Proteins in whole venom of the centipede Hemiscolopendra marginata

Venom was collected from individual adult Hemiscolopendra marginata, a small scolopendrid centipede from the southeastern United States caught in Florida, and digested with trypsin for shotgun proteomics. Peptides were matched against sequences predicted from the species' own venom-gland transcriptome, so most entries carry venom-family names rather than functional annotations. Centipede venom proteins are grouped into scoloptoxin (SLPTX) families, alongside enzymes and cysteine-rich secretory (CAP) proteins.

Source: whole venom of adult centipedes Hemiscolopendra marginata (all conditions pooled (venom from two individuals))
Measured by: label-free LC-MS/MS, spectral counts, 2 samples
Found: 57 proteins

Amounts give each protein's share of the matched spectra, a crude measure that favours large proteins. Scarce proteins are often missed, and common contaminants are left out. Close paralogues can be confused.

A0A646QDZ6, Cysteine-rich venom protein | 12%
A0A646QER6, Scol-GGT | 9.7%
A0A646QDH2, Cysteine-rich venom protein | 7.7%
A0A646QE39, SLPTX4 | 6.7%
A0A646QF75, Venom protein | 5.5%
A0A646QCB8, Venom protein | 4.2%
A0A646QJ12, Venom protein | 4.1%
A0A646QD69, Scol-GGT | 3.6%, seen in 1 of 2
A0A646QDJ2, Venom protein | 3.5%
A0A646QDX6, SLPTX15 | 3.4%
A0A646QDU8, Venom protein | 3.1%
A0A646QDF2, Venom protein | 2.7%
A0A646QGC8, Scol-GGT | 2.5%, seen in 1 of 2
A0A646QEE0, SLPTX15 | 2.5%
A0A646QI21, Cysteine-rich venom protein | 2.2%
A0A646QC78, Venom Protein | 1.8%
A0A646QCE5, Venom protein | 1.7%
A0A646QFL5, Scol-DUF3472 | 1.6%, seen in 1 of 2
A0A646QDL6, SLPTX11 | 1.5%, seen in 1 of 2
A0A646QCQ6, SLPTX11 | 1.5%
A0A646QFR5, Cysteine-rich venom protein | 1.3%, seen in 1 of 2
A0A646QF41, SLPTX10 | 1.2%
A0A646QCB0, Venom protein | 1.2%
A0A646QDA2, Venom protein | 1.2%
A0A646QGS6, Cysteine-rich venom protein | 1.1%
A0A646QDZ8, Cysteine-rich venom protein | 0.85%
A0A646QID0, SLPTX4 | 0.76%
A0A646QI50, Venom protein | 0.74%
A0A646QFF7, Venom protein | 0.69%
A0A646QF65, U-SLPTX11 | 0.67%
A0A646QID6, Neprilysin | 0.66%, seen in 1 of 2
A0A646QEH8, Venom protein | 0.65%
A0A646QFK0, Neprilysin | 0.63%, seen in 1 of 2
A0A646QI70, Cysteine-rich venom protein | 0.6%, seen in 1 of 2
A0A646QEM9, Venom protein | 0.53%
A0A646QEL4, Venom protein | 0.52%
A0A646QD99, SLPTX10 | 0.49%, seen in 1 of 2
A0A646QCV0, Venom protein | 0.46%
A0A646QDC6, SLPTX10 | 0.46%
A0A646QE77, Venom protein | 0.45%
A0A646QCL1, SLPTX16 | 0.43%
A0A646QE17, SLPTX11 | 0.41%
A0A646QEX9, Venom protein | 0.39%, seen in 1 of 2
A0A646QEW7, Venom protein | 0.33%
A0A646QF81, Venom protein | 0.3%
A0A646QI28, SLPTX11 | 0.26%
A0A646QDC3, SLPTX10 | 0.2%
A0A646QI04, Scol-GGT | 0.16%, seen in 1 of 2
A0A646QFD0, SLPTX11 | 0.13%
A0A646QCK6, Cysteine-rich venom protein | 0.12%
A0A646QIB8, chitinase | 0.074%, seen in 1 of 2
A0A646QEI5, Scol-BPFTx | 0.074%, seen in 1 of 2
A0A646QDG0, SLPTX10 | 0.067%, seen in 1 of 2
A0A646QD27, Cysteine-rich venom protein | 0.059%, seen in 1 of 2
A0A646QE15, SLPTX11 | 0.052%, seen in 1 of 2
A0A646QE43, Venom protein | 0.049%
A0A646QCN0, protein-tyrosine-phosphatase | 0.046%

The most abundant entries are cysteine-rich venom proteins of the CAP superfamily and gamma-glutamyl transpeptidases (Scol-GGT), followed by several scoloptoxin families such as SLPTX4, SLPTX10, SLPTX11 and SLPTX15. Many high-ranking entries are labelled only as 'Venom protein' because they were predicted from the transcriptome without a known function. Values are each protein's share of all spectral counts in venom pooled from two individuals, not absolute amounts; spectral counts favour large proteins such as the transpeptidases, neprilysins and chitinase over small peptide toxins.